## Pinitol

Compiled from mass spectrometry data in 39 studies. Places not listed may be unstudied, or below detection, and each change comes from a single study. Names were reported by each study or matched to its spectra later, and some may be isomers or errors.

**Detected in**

• blood serum (Mus musculus) — 9 studies
• feces (Homo sapiens) — 3 studies
• heart (Mus musculus) — 3 studies
• blood plasma (Mus musculus) — 2 studies
• liver (Mus musculus) — 2 studies
• cultured cells (Acinetobacter johnsonii) — 1 study
• cultured cells (Acinetobacter radioresistens) — 1 study
• duodenum (Canis lupus familiaris) — 1 study
• ileum (Canis lupus familiaris) — 1 study
• colon (Canis lupus familiaris) — 1 study
• rectum (Canis lupus familiaris) — 1 study
• mother bulb (Corydalis yanhusuo) — 1 study
• son bulb (Corydalis yanhusuo) — 1 study
• feces (Felis catus) — 1 study
• cerebrospinal fluid (Homo sapiens) — 1 study
• saliva (Homo sapiens) — 1 study
• feces (Homo sapiens with microbial community) — 1 study
• urine (Homo sapiens) — 1 study
• blood plasma (Homo sapiens) — 1 study
• seed (Lens culinaris) — 1 study
• kidney (Mus musculus) — 1 study
• cecal contents (Mus musculus) — 1 study
• cecal contents (Mus musculus with Clostridioides difficile) — 1 study
• blood serum (Mus musculus with Pseudomonas aeruginosa) — 1 study
• blood (Mus musculus) — 1 study
• feces (Mus musculus) — 1 study
• cecal contents (Mus musculus with Clostridium sporogenes) — 1 study
• feces (Mus musculus with Clostridium sporogenes) — 1 study
• urine (Mus musculus) — 1 study
• cecal contents (Mus musculus with Bacteroides thetaiotaomicron with Clostridium sporogenes with Escherichia coli) — 1 study
• cecal contents (Mus musculus with Bacteroides thetaiotaomicron with Clostridium sporogenes with Escherichia coli with Clostridioides difficile) — 1 study
• cecum (Mus musculus with Escherichia coli) — 1 study
• cecum (Mus musculus) — 1 study
• stomach contents (Mus musculus) — 1 study
• proximal small intestine contents (Mus musculus) — 1 study
• mid small intestine contents (Mus musculus) — 1 study
• distal small intestine contents (Mus musculus) — 1 study
• fruit (Prunus armeniaca) — 1 study
• heart (Rattus norvegicus) — 1 study
• liver (Rattus norvegicus) — 1 study
• blood serum (Rattus norvegicus) — 1 study
• blood plasma (Rattus norvegicus) — 1 study
• skeletal muscle (Sus scrofa) — 1 study
• feces (microbial community with Canis lupus familiaris) — 1 study

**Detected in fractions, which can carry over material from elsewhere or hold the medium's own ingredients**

• cultured cells, culture medium (Acinetobacter johnsonii) — 1 study

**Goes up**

• serum of adult male C57BL/6 mice | chronic Toxoplasma gondii infection (7 weeks) vs uninfected | 2× (n=8)
• luminal contents of the cecum of C57BL/6 mice | amoxicillin vs vehicle | 310× (n=6)
• luminal contents of the colon of C57BL/6 mice | amoxicillin vs vehicle | 480× (n=5)
• luminal contents of the distal small intestine of C57BL/6 mice | amoxicillin vs vehicle | 5.5× (n=6)
• feces of healthy adult domestic shorthair cats | clindamycin with placebo (days 26-28) vs baseline | 5.3× (n=8)
• feces of healthy adult domestic shorthair cats | clindamycin with synbiotic (days 26-28) vs baseline | 5.3× (n=8)
• feces of children | 6 months vs 2.5 months of age | 9× (n=192)
• seeds of Lens culinaris cv. Anicia | early imbibition at 25°C (12 h) vs dry seeds | 2.6× (n=3)
• seeds of Lens culinaris cv. Anicia | late (24 h) vs early (12 h) imbibition at 25°C | 2.5× (n=3)
• seeds of Lens culinaris cv. Anicia | early imbibition at 30°C (8 h) vs dry seeds | 2.6× (n=3)
• seeds of Lens culinaris cv. Anicia | late (24 h) vs early (8 h) imbibition at 30°C | 1.7× (n=3)

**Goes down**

• serum of 15-month-old male mice | 16 h fast vs fed, wild type | 7.9× (n=6)
• serum of 15-month-old male mice | 16 h fast vs fed, SIRT1 overexpression | 14× (n=7)
• serum of 15-month-old male mice | 4 h fast vs fed, SIRT1 overexpression | 2.7× (n=7)
• serum of 15-month-old male mice | 16 h fast vs fed, SIRT6 overexpression | 15× (n=6)
• serum of 15-month-old male mice | 4 h fast vs fed, SIRT6 overexpression | 2.9× (n=6)
• mouse bone marrow-derived macrophages | LPS (24 h) vs untreated, in wild type | 1.8× (n=5)
• cecal content of cefoperazone-treated adult C57BL/6 mice | 30 h after C. difficile challenge vs before challenge | 4.2× (n=7)
• cecal contents of gnotobiotic Swiss Webster mice colonized with B. thetaiotaomicron, C. sporogenes and E. coli | wild-type C. difficile R20291 infection vs uninfected | 1.8× (n=4)
• cecal contents of gnotobiotic Swiss Webster mice colonized with B. thetaiotaomicron, C. sporogenes and E. coli | wild-type vs toxin-deficient C. difficile R20291 infection | 1.7× (n=5)
• feces of children | 14 months vs 6 months of age | 2.9× (n=192)
• feces of children | 30 months vs 14 months of age | 3× (n=146)
• son bulbs of field-grown Corydalis yanhusuo | maturity period vs expansion period | 3.1× (n=3)

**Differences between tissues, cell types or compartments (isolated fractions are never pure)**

• Corydalis yanhusuo | son bulb vs mother bulb, expansion period | 2× higher (n=3)